# Sus scrofa NP_001171999.1 (ran-specific GTPase-activating protein)

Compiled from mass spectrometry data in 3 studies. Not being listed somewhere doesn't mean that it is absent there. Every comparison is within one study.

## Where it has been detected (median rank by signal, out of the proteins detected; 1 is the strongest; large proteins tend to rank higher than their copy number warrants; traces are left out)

  muscle satellite cells — #260 of 2700 (1 study)
  heart — #600 of 1700 (1 study)
  skeletal muscle (thigh) — #710 of 1700 (1 study)
  skeletal muscle — #720 of 1800 (2 studies, 690 to 760)
  skeletal muscle (upper arm) — #700 of 1600 (1 study)

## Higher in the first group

  DMD exon 52 deletion vs wild type, younger than 1 week, in skeletal muscle of domestic pigs: 1.6-fold (n=4)